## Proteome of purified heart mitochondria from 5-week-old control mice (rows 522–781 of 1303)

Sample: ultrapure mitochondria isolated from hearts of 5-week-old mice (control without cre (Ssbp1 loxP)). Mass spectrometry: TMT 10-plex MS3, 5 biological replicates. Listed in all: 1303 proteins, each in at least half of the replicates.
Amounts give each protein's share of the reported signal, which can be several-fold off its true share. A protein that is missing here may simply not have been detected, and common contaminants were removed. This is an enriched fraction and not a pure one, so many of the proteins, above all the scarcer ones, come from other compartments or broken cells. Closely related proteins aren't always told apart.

- BAG family molecular chaperone regulator 3 (Bag3): 84 ppm, known location: nucleus and cytoplasm
- Aflatoxin B1 aldehyde reductase member 2 (Akr7a2): 84 ppm, known location: mitochondrion and Golgi
- AFG1-like ATPase (Afg1l): 84 ppm, known location: mitochondrion
- ATP-dependent RNA helicase DHX30 (Dhx30): 83 ppm, known location: cytoplasm and mitochondrion
- [Pyruvate dehydrogenase (acetyl-transferring)] kinase isozyme 1, mitochondrial (Pdk1): 83 ppm, known location: mitochondrion
- Frataxin, mitochondrial (Fxn): 83 ppm, known location: mitochondrion and cytoplasm
- Malonyl-CoA-acyl carrier protein transacylase, mitochondrial (Mcat): 83 ppm, known location: mitochondrion
- Large ribosomal subunit protein mL53 (Mrpl53): 82 ppm, known location: mitochondrion
- NADPH:adrenodoxin oxidoreductase, mitochondrial (Fdxr): 81 ppm, known location: mitochondrion
- NADH dehydrogenase [ubiquinone] 1 alpha subcomplex assembly factor 4 (Ndufaf4): 81 ppm, known location: mitochondrion and membrane
- Histidine--tRNA ligase, mitochondrial (Hars2): 79 ppm, known location: mitochondrion
- Hydroxyacylglutathione hydrolase, mitochondrial (Hagh): 79 ppm, known location: mitochondrion and cytoplasm
- Large ribosomal subunit protein uL18m (Mrpl18): 79 ppm, known location: mitochondrion
- Medium-chain acyl-CoA ligase ACSF2, mitochondrial (Acsf2): 79 ppm, known location: mitochondrion
- Large ribosomal subunit protein eL6 (Rpl6): 79 ppm, known location: cytoplasm and cytosol
- Large ribosomal subunit protein eL14 (Rpl14): 79 ppm, known location: cytoplasm
- Large ribosomal subunit protein bL34m (Mrpl34): 79 ppm, known location: mitochondrion
- Annexin A2 (Anxa2): 79 ppm, known location: secreted and extracellular space
- Dynamin-1-like protein (Dnm1l): 78 ppm, known location: cytoplasm and cytosol
- UPF0235 protein C15orf40 homolog (Q9CRC3): 78 ppm
- Leucine-rich repeat-containing protein 59 (Lrrc59): 78 ppm, known location: microsome membrane and endoplasmic reticulum
- Cytochrome c oxidase assembly factor 5 (Coa5): 78 ppm
- Prostamide/prostaglandin F synthase (Prxl2b): 78 ppm, known location: cytoplasm and cytosol
- rRNA methyltransferase 3, mitochondrial (Mrm3): 78 ppm, known location: mitochondrion
- Glutamyl-tRNA(Gln) amidotransferase subunit A, mitochondrial (Qrsl1): 78 ppm, known location: mitochondrion
- Filamin-C (Flnc): 77 ppm, known location: cytoplasm and membrane
- DnaJ homolog subfamily C member 15 (Dnajc15): 77 ppm, known location: mitochondrion
- Large ribosomal subunit protein eL34 (Rpl34): 77 ppm, known location: cytoplasm and cytosol
- Ubiquinol-cytochrome-c reductase complex assembly factor 3 (Uqcc3): 77 ppm, known location: mitochondrion
- Mitochondrial translation release factor in rescue (Mtrfr): 77 ppm, known location: mitochondrion
- Heat shock protein HSP 90-beta (Hsp90ab1): 77 ppm, known location: cytoplasm and melanosome
- NADH dehydrogenase (ubiquinone) complex I, assembly factor 6 (Ndufaf6): 77 ppm, known location: mitochondrion
- Myosin light polypeptide 6 (Myl6): 77 ppm
- Ras-related protein Rab-21 (Rab21): 76 ppm, known location: endoplasmic reticulum and Golgi
- Large ribosomal subunit protein mL66 (Mrps18a): 75 ppm, known location: mitochondrion
- Laminin subunit gamma-1 (Lamc1): 75 ppm, known location: secreted and extracellular space
- Small ribosomal subunit protein eS19 (Rps19): 75 ppm, known location: cytoplasm and nucleus
- Moesin (Msn): 74 ppm, known location: cell membrane and cytoplasm
- Ras-related protein Rab-10 (Rab10): 74 ppm, known location: cytoplasmic vesicle membrane and Golgi
- Ubiquinol-cytochrome c reductase complex assembly factor 2 (Uqcc2): 72 ppm, known location: mitochondrion
- ATP synthase F(0) complex subunit j, mitochondrial (Atp5mj): 72 ppm, known location: mitochondrion
- ATP synthase mitochondrial F1 complex assembly factor 1 (Atpaf1): 72 ppm, known location: mitochondrion
- Small ribosomal subunit protein mS40 (Mrps18b): 71 ppm, known location: mitochondrion
- Bcl-2-like protein 13 (Bcl2l13): 71 ppm, known location: mitochondrion
- Ras-related protein Rap-1b (Rap1b/Rap1a): 71 ppm, known location: cell membrane and cytoplasm
- Perilipin-4 (Plin4): 70 ppm, known location: cell membrane and cytoplasm
- Ras-related protein Rab-2A (Rab2a/Rab2b): 70 ppm, known location: endoplasmic reticulum and melanosome
- Protein SCO1 homolog, mitochondrial (Sco1): 69 ppm, known location: mitochondrion
- Basement membrane-specific heparan sulfate proteoglycan core protein (Hspg2): 69 ppm, known location: secreted and extracellular space
- Mitochondrial inner membrane m-AAA protease component AFG3L1 (Afg3l1): 69 ppm, known location: mitochondrion
- Peroxisomal multifunctional enzyme type 2 (Hsd17b4): 69 ppm, known location: peroxisome
- Myozenin-2 (Myoz2): 68 ppm, known location: cytoplasm and myofibril
- Cytochrome c oxidase assembly factor 6 homolog (Coa6): 67 ppm, known location: mitochondrion
- Branched-chain alpha-ketoacid dehydrogenase kinase (Bckdk): 67 ppm, known location: mitochondrion
- Gene model 561, (NCBI) (Smim26): 67 ppm
- EH domain-containing protein 4 (Ehd4): 67 ppm, known location: early endosome membrane and recycling endosome membrane
- Ncbp2 antisense 2 (head to head) (Ncbp2as2): 66 ppm
- Spectrin alpha chain, non-erythrocytic 1 (Sptan1): 66 ppm, known location: cytoplasm and cytoskeleton
- Troponin C, slow skeletal and cardiac muscles (Tnnc1): 65 ppm
- Sulfite oxidase, mitochondrial (Suox): 65 ppm, known location: mitochondrion
- EH domain-containing protein 2 (Ehd2): 65 ppm, known location: cell membrane and membrane
- Adenylate kinase isoenzyme 1 (Ak1): 65 ppm, known location: cytoplasm
- Complex III assembly factor LYRM7 (Lyrm7): 65 ppm, known location: mitochondrion
- Glycerol kinase (Gk): 64 ppm, known location: mitochondrion and nucleus
- Phospholipid hydroperoxide glutathione peroxidase GPX4 (Gpx4): 64 ppm, known location: mitochondrion and cytoplasm
- 3-mercaptopyruvate sulfurtransferase (Mpst): 64 ppm, known location: cytoplasm and mitochondrion
- Large ribosomal subunit protein uL14 (Rpl23): 63 ppm, known location: cytoplasm
- Mitochondrial coenzyme A diphosphatase NUDT8 (Nudt8): 63 ppm, known location: mitochondrion
- Kinectin (Ktn1): 63 ppm, known location: endoplasmic reticulum
- Oxidoreductase NAD-binding domain-containing protein 1 (Oxnad1): 63 ppm
- CDGSH iron-sulfur domain-containing protein 3, mitochondrial (Cisd3): 63 ppm, known location: mitochondrion
- NADH dehydrogenase [ubiquinone] 1 alpha subcomplex subunit 1 (Ndufa1): 63 ppm, known location: mitochondrion
- Mitochondrial coenzyme A transporter SLC25A42 (Slc25a42): 62 ppm, known location: mitochondrion
- 3'(2'),5'-bisphosphate nucleotidase 1 (Bpnt1): 62 ppm
- Valine--tRNA ligase, mitochondrial (Vars2): 62 ppm, known location: mitochondrion
- FAST kinase domain-containing protein 4 (Tbrg4): 61 ppm, known location: mitochondrion
- Prostaglandin reductase-3 (Ptgr3): 60 ppm, known location: peroxisome
- Large ribosomal subunit protein uL16m (Mrpl16): 60 ppm, known location: mitochondrion
- Microtubule-associated protein 4 (Map4): 60 ppm, known location: cytoplasm and cytoskeleton
- Probable D-lactate dehydrogenase, mitochondrial (Ldhd): 60 ppm, known location: mitochondrion
- Acyl-CoA dehydrogenase family member 10 (Acad10): 60 ppm
- Ras-related protein Rab-1A (Rab1a): 59 ppm, known location: Golgi and endoplasmic reticulum
- Bifunctional methylenetetrahydrofolate dehydrogenase/cyclohydrolase 2, mitochondrial (Mthfd2l): 59 ppm, known location: mitochondrion
- Poly(A) RNA polymerase, mitochondrial (Mtpap): 59 ppm, known location: cytoplasm and mitochondrion
- Large ribosomal subunit protein mL55 (Mrpl55): 58 ppm, known location: mitochondrion
- Heterogeneous nuclear ribonucleoprotein K (Hnrnpk): 58 ppm, known location: cytoplasm and nucleus
- Protein disulfide-isomerase (P4hb): 57 ppm, known location: endoplasmic reticulum and melanosome
- Ras-related protein Rab-5A (Rab5a): 57 ppm, known location: cell membrane and early endosome membrane
- Mitochondrial outer membrane protein SLC25A46 (Slc25a46): 57 ppm, known location: mitochondrion
- NADH dehydrogenase [ubiquinone] 1 beta subcomplex subunit 5, mitochondrial (Ndufb5): 57 ppm, known location: mitochondrion
- Histone H1.0 (H1-0): 57 ppm, known location: nucleus and chromosome
- Arginine-hydroxylase NDUFAF5, mitochondrial (Ndufaf5): 57 ppm, known location: mitochondrion
- Iron-sulfur cluster assembly 2 homolog, mitochondrial (Isca2): 56 ppm, known location: mitochondrion
- Fibroblast growth factor 1 (Fgf1): 56 ppm, known location: secreted and cytoplasm
- Transmembrane protein 143 (Tmem143): 56 ppm, known location: membrane
- Mitochondrial import inner membrane translocase subunit Tim10 B (Timm10b): 56 ppm, known location: mitochondrion
- Caveolae-associated protein 4 (Cavin4): 56 ppm, known location: cytoplasm and myofibril
- Chymase (Cma1): 56 ppm, known location: secreted and cytoplasmic granule
- Iron-sulfur clusters transporter ABCB7, mitochondrial (Abcb7): 55 ppm, known location: mitochondrion
- Large ribosomal subunit protein eL28 (Rpl28): 55 ppm, known location: cytoplasm
- Dihydropteridine reductase (Qdpr): 55 ppm
- sn-1-specific diacylglycerol lipase ABHD11 (Abhd11): 55 ppm, known location: mitochondrion
- Serine protease HTRA2, mitochondrial (Htra2): 54 ppm, known location: mitochondrion
- Small ribosomal subunit protein uS2m (Mrps2): 54 ppm, known location: mitochondrion
- Large ribosomal subunit protein P2 (Rplp2): 53 ppm
- Mitochondrial glutamate carrier 1 (Slc25a22/Slc25a18): 53 ppm, known location: mitochondrion
- Mitochondrial peptide methionine sulfoxide reductase (Msra): 53 ppm, known location: mitochondrion and cytoplasm
- Enoyl-CoA hydratase domain-containing protein 2, mitochondrial (Echdc2): 53 ppm, known location: mitochondrion
- LYR motif-containing protein 2 (Lyrm2): 53 ppm, known location: mitochondrion
- aldose reductase (Akr1b10): 52 ppm
- Large ribosomal subunit protein bL20m (Mrpl20): 52 ppm, known location: mitochondrion
- Ferredoxin-2, mitochondrial (Fdx2): 52 ppm, known location: mitochondrion
- Cytochrome c oxidase assembly factor 7 (Coa7): 52 ppm, known location: mitochondrion
- Sorbin and SH3 domain-containing protein 2 (Sorbs2): 52 ppm, known location: cytoplasm and perinuclear region
- Small ribosomal subunit protein uS14m (Mrps14): 52 ppm, known location: mitochondrion
- Mitochondrial inner membrane protein OXA1L (Oxa1l): 52 ppm, known location: mitochondrion
- Oxygen-dependent coproporphyrinogen-III oxidase, mitochondrial (Cpox): 50 ppm, known location: mitochondrion
- Tyrosine-protein phosphatase non-receptor type 11 (Ptpn11): 50 ppm, known location: cytoplasm
- COX assembly mitochondrial protein 2 homolog (Cmc2): 50 ppm, known location: mitochondrion
- Protoporphyrinogen oxidase (Ppox): 50 ppm, known location: mitochondrion
- ATP-binding cassette sub-family B member 10, mitochondrial (Abcb10): 50 ppm, known location: mitochondrion
- Cysteine-rich protein 2 (Crip2): 50 ppm
- Cytochrome c oxidase assembly protein COX19 (Cox19): 50 ppm, known location: cytoplasm and cytosol
- Acyl-CoA-binding protein (Dbi): 50 ppm, known location: endoplasmic reticulum and Golgi
- Elongation factor 1-delta (Eef1d): 49 ppm, known location: nucleus
- Metalloendopeptidase OMA1, mitochondrial (Oma1): 49 ppm, known location: mitochondrion
- Molybdenum cofactor biosynthesis protein 1 (Mocs1): 49 ppm
- Cancer-related nucleoside-triphosphatase homolog (Ntpcr): 49 ppm
- Protein phosphatase 1 regulatory subunit 12B (Ppp1r12b): 49 ppm, known location: cytoplasm and cytoskeleton
- Small ribosomal subunit protein mS27 (Mrps27): 49 ppm, known location: cytoplasm and mitochondrion
- Mitochondrial import receptor subunit TOM40 homolog (Tomm40): 49 ppm, known location: mitochondrion
- Desmoplakin (Dsp): 49 ppm, known location: cell junction and desmosome
- tRNA methyltransferase 10 homolog C (Trmt10c): 48 ppm, known location: mitochondrion
- Xin actin-binding repeat-containing protein 1 (Xirp1): 48 ppm, known location: cell junction and adherens junction
- Protein LYRIC (Mtdh): 48 ppm, known location: endoplasmic reticulum and nucleus
- Mitochondrial carrier homolog 2 (Mtch2): 48 ppm, known location: mitochondrion
- Oxaloacetate tautomerase Fahd2a, mitochondrial (Fahd2a): 48 ppm, known location: mitochondrion
- Protein phosphatase PTC7 homolog (Pptc7): 47 ppm, known location: mitochondrion
- Protein phosphatase 1 regulatory subunit 12A (Ppp1r12a): 47 ppm, known location: cytoplasm and cytoskeleton
- Glutamyl-tRNA(Gln) amidotransferase subunit C, mitochondrial (Gatc): 47 ppm, known location: mitochondrion
- SPATA31 subfamily H member 1 (Spata31h1): 47 ppm
- Probable arginine--tRNA ligase, mitochondrial (Rars2): 47 ppm, known location: mitochondrion
- Perilipin-3 (Plin3): 47 ppm, known location: lipid droplet and endosome membrane
- Deaminated glutathione amidase (Nit1): 47 ppm, known location: mitochondrion and cytoplasm
- Small ribosomal subunit protein uS10m (Mrps10): 46 ppm, known location: mitochondrion
- Small ribosomal subunit protein bS21m (Mrps21): 46 ppm, known location: mitochondrion
- Myosin light chain 4 (Myl4): 46 ppm
- Mast cell protease 4 (Mcpt4): 46 ppm
- Calnexin (Canx): 46 ppm, known location: endoplasmic reticulum and mitochondrion
- NADH dehydrogenase [ubiquinone] 1 alpha subcomplex assembly factor 3 (Ndufaf3): 45 ppm, known location: nucleus and mitochondrion
- Quinone oxidoreductase (Cryz): 45 ppm, known location: cytoplasm
- Small integral membrane protein 20 (Smim20): 45 ppm, known location: mitochondrion and secreted
- Succinate dehydrogenase cytochrome b560 subunit, mitochondrial (Sdhc): 45 ppm, known location: mitochondrion
- L-threonine aldolase (Tha1): 45 ppm
- Ras-related protein Rab-7a (Rab7a): 45 ppm, known location: cytoplasmic vesicle and phagosome membrane
- Mitochondrial fission factor (Mff): 45 ppm, known location: mitochondrion and peroxisome
- Oxidoreductase-like domain-containing protein 1 (Oxld1): 45 ppm
- Complex I assembly factor TIMMDC1, mitochondrial (Timmdc1): 44 ppm, known location: mitochondrion
- Ankyrin-2 (Ank2): 44 ppm, known location: cytoplasm and cytoskeleton
- Thymidylate kinase (Dtymk): 44 ppm
- Small ribosomal subunit protein eS6 (Rps6): 44 ppm, known location: cytoplasm and nucleus
- Sepiapterin reductase (Spr): 44 ppm
- Coiled-coil-helix-coiled-coil-helix domain-containing protein 7 (Chchd7): 44 ppm, known location: mitochondrion
- L-2-hydroxyglutarate dehydrogenase, mitochondrial (L2hgdh): 44 ppm, known location: mitochondrion
- Aminoacyl tRNA synthase complex-interacting multifunctional protein 1 (Aimp1): 44 ppm, known location: nucleus and cytoplasm
- Gap junction alpha-1 protein (Gja1): 44 ppm, known location: cell membrane and cell junction
- Dual specificity mitogen-activated protein kinase kinase 1 (Map2k1): 43 ppm, known location: cytoplasm and cytoskeleton
- Mitochondrial carnitine/acylcarnitine carrier protein (Slc25a20): 43 ppm, known location: mitochondrion
- Large ribosomal subunit protein mL51 (Mrpl51): 43 ppm, known location: mitochondrion
- Large ribosomal subunit protein uL29 (Rpl35): 43 ppm, known location: cytoplasm
- FAD-dependent oxidoreductase domain-containing protein 1 (Foxred1): 43 ppm, known location: mitochondrion
- Glycogenin-1 (Gyg1): 43 ppm, known location: cytoplasm and nucleus
- Retinol dehydrogenase 14 (Rdh14): 42 ppm
- A0A087WQH8: 42 ppm
- Tropomodulin-1 (Tmod1): 42 ppm, known location: cytoplasm and cytoskeleton
- Acylphosphatase-2 (Acyp2): 42 ppm
- 5-taurinomethyluridine-[tRNA] synthase subunit GTPB3, mitochondrial (Gtpbp3): 42 ppm, known location: mitochondrion
- Phenylalanine--tRNA ligase, mitochondrial (Fars2): 42 ppm, known location: mitochondrion
- Transgelin (Tagln): 42 ppm, known location: cytoplasm
- Small ribosomal subunit protein uS17 (Rps11): 42 ppm, known location: cytoplasm and nucleus
- rRNA methyltransferase 2, mitochondrial (Mrm2): 42 ppm, known location: mitochondrion
- Laminin subunit beta-2 (Lamb2): 42 ppm, known location: secreted and extracellular space
- Profilin-1 (Pfn1): 41 ppm, known location: cytoplasm and cytoskeleton
- Alpha-aminoadipic semialdehyde dehydrogenase (Aldh7a1): 41 ppm, known location: cytoplasm and cytosol
- Transport and Golgi organization 2 homolog (Tango2): 41 ppm, known location: cytoplasm and mitochondrion
- Polyadenylate-binding protein (Pabpc4): 41 ppm
- Dolichyl-diphosphooligosaccharide--protein glycosyltransferase subunit 1 (Rpn1): 41 ppm, known location: endoplasmic reticulum
- Heme-binding protein 1 (Hebp1): 41 ppm, known location: cytoplasm
- Small ribosomal subunit protein uS9 (Rps16): 41 ppm, known location: cytoplasm and nucleus
- HCLS1-associated protein X-1 (Hax1): 39 ppm, known location: mitochondrion and endoplasmic reticulum
- DnaJ homolog subfamily C member 30, mitochondrial (Dnajc30): 39 ppm, known location: mitochondrion
- Small ribosomal subunit protein mS33 (Mrps33): 39 ppm, known location: mitochondrion
- Large ribosomal subunit protein eL27 (Rpl27): 39 ppm, known location: cytoplasm and cytosol
- Caveolae-associated protein 2 (Cavin2): 38 ppm, known location: cytoplasm and cytosol
- Sarcalumenin (Srl): 38 ppm, known location: sarcoplasmic reticulum lumen and sarcoplasmic reticulum membrane
- Translation factor Guf1, mitochondrial (Guf1): 38 ppm, known location: mitochondrion
- Protein CutA (Cuta): 38 ppm
- Microtubule-associated protein tau (Mapt): 38 ppm, known location: cytoplasm and cytosol
- Small ribosomal subunit protein eS17 (Rps17): 38 ppm, known location: cytoplasm and nucleus
- BolA-like protein 3 (Bola3): 38 ppm, known location: mitochondrion
- Laminin subunit alpha-2 (Lama2): 37 ppm, known location: secreted and extracellular space
- Large ribosomal subunit protein eL13 (Rpl13): 37 ppm, known location: cytoplasm
- Large ribosomal subunit protein uL11 (Rpl12): 37 ppm, known location: cytoplasm
- Peroxisomal trans-2-enoyl-CoA reductase (Pecr): 37 ppm, known location: peroxisome
- Peptidyl-prolyl cis-trans isomerase FKBP8 (Fkbp8): 37 ppm, known location: mitochondrion
- A-kinase anchor protein 1, mitochondrial (Akap1): 37 ppm, known location: mitochondrion and endoplasmic reticulum
- Large ribosomal subunit protein eL22 (Rpl22): 37 ppm, known location: cytoplasm
- Large ribosomal subunit protein eL18 (Rpl18): 37 ppm, known location: cytoplasm and cytosol
- Sodium/potassium-transporting ATPase subunit alpha-1 (Atp1a1): 36 ppm, known location: cell membrane and basolateral cell membrane
- Mitochondrial tRNA-specific 2-thiouridylase 1 (Trmu): 36 ppm, known location: mitochondrion
- Large ribosomal subunit protein bL35m (Mrpl35): 36 ppm, known location: mitochondrion
- Peptide deformylase, mitochondrial (Pdf): 36 ppm, known location: mitochondrion
- D-beta-hydroxybutyrate dehydrogenase, mitochondrial (Bdh1): 36 ppm, known location: mitochondrion
- Large ribosomal subunit protein uL10 (Rplp0): 36 ppm, known location: nucleus and cytoplasm
- Ras-related protein Rab-5B (Rab5b): 35 ppm, known location: cell membrane and early endosome membrane
- NLR family member X1 (Nlrx1): 35 ppm, known location: mitochondrion
- Mitochondrial import inner membrane translocase subunit Tim22 (Timm22): 35 ppm, known location: mitochondrion
- Mitochondrial import inner membrane translocase subunit Tim23 (Timm23): 35 ppm, known location: mitochondrion
- 12S rRNA N(4)-cytidine methyltransferase METTL15 (Mettl15): 34 ppm, known location: mitochondrion
- [Pyruvate dehydrogenase (acetyl-transferring)] kinase isozyme 2, mitochondrial (Pdk2): 34 ppm, known location: mitochondrion
- 2-aminoethanethiol dioxygenase (Ado): 34 ppm
- D-2-hydroxyglutarate dehydrogenase, mitochondrial (D2hgdh): 34 ppm, known location: mitochondrion
- Heterogeneous nuclear ribonucleoproteins A2/B1 (Hnrnpa2b1): 34 ppm, known location: nucleus and nucleoplasm
- Phytanoyl-CoA dioxygenase, peroxisomal (Phyh): 34 ppm, known location: peroxisome
- Alpha-crystallin B chain (Cryab): 34 ppm, known location: cytoplasm and cytosol
- Alpha-ketoglutarate-dependent dioxygenase alkB homolog 7, mitochondrial (Alkbh7): 34 ppm, known location: mitochondrion
- EH domain-containing protein 1 (Ehd1): 33 ppm, known location: recycling endosome membrane and early endosome membrane
- Ubiquitin-ribosomal protein eL40 fusion protein (Uba52/Rps27a/Ubb/…): 33 ppm, known location: cytoplasm and nucleus
- Calreticulin (Calr): 33 ppm, known location: endoplasmic reticulum and cytoplasm
- Microtubule-associated protein RP/EB family member 2 (Mapre2): 33 ppm, known location: cytoplasm and cytoskeleton
- Large ribosomal subunit protein mL52 (Mrpl52): 33 ppm, known location: mitochondrion
- Proline dehydrogenase 1, mitochondrial (Prodh): 33 ppm, known location: mitochondrion
- Zinc phosphodiesterase ELAC protein 2 (Elac2): 33 ppm, known location: mitochondrion and nucleus
- Glutathione reductase, mitochondrial (Gsr): 33 ppm, known location: mitochondrion and cytoplasm
- Vinculin (Vcl): 33 ppm, known location: cell membrane and cell junction
- Carbonyl reductase [NADPH] 2 (Cbr2): 33 ppm, known location: mitochondrion
- Small ribosomal subunit protein uS11 (Rps14): 33 ppm, known location: cytoplasm and nucleus
- Putative ribosome-binding factor A, mitochondrial (Rbfa): 33 ppm, known location: mitochondrion
- Collagen, type VI, alpha 3 (Col6a3): 32 ppm
- Small ribosomal subunit protein uS13 (Rps18): 32 ppm, known location: cytoplasm
- 14-3-3 protein gamma (Ywhag): 31 ppm, known location: cytoplasm and cytosol
- DnaJ homolog subfamily C member 4 (Dnajc4): 31 ppm, known location: membrane
- Phosphatidate cytidylyltransferase, mitochondrial (Tamm41): 31 ppm, known location: mitochondrion
- Mitochondrial import receptor subunit TOM22 homolog (Tomm22): 31 ppm, known location: mitochondrion
- MAP7 domain-containing protein 1 (Map7d1): 31 ppm, known location: cytoplasm and cytoskeleton
- Large ribosomal subunit protein mL37 (Mrpl37): 31 ppm, known location: mitochondrion
- Ras-related protein Rab-11A (Rab11a/Rab11b): 30 ppm, known location: cell membrane and endosome membrane
- Natriuretic peptides A (Nppa): 30 ppm, known location: secreted and perikaryon
- Mitochondrial pyruvate carrier 1 (Mpc1): 30 ppm, known location: mitochondrion
- Ras-related protein Rab-1B (Rab1b): 30 ppm, known location: cytoplasm and membrane
- Ezrin (Ezr): 30 ppm, known location: apical cell membrane and cell projection
- LYR motif-containing protein 1 (Lyrm1): 30 ppm
- Perilipin-5 (Plin5): 30 ppm, known location: lipid droplet and cytoplasm
- Probable ATP-dependent RNA helicase DDX28 (Ddx28): 30 ppm, known location: nucleus and mitochondrion
- Tripartite motif-containing protein 72 (Trim72): 29 ppm, known location: cell membrane and sarcolemma
- Putative GTP-binding protein 6 (Gtpbp6): 29 ppm
- Ras-related protein Ral-B (Ralb/Rala): 29 ppm, known location: cell membrane and midbody
- Sideroflexin-3 (Sfxn3): 29 ppm, known location: mitochondrion
- Protein preY, mitochondrial (Pyurf): 29 ppm, known location: mitochondrion
- Nucleoside diphosphate-linked moiety X motif 6 (Nudt6): 29 ppm, known location: cytoplasm and nucleus